== APZ42_014913 (Uncharacterized protein) in Daphnia magna ==

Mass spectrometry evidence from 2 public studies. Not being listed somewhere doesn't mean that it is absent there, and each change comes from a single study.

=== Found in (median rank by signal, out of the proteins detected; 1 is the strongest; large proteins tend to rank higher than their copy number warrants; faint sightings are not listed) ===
whole body | no. 370 of 4400 (1 study)
gut | no. 990 of 5000 (1 study)
whole organism | no. 730 of 2300 (1 study)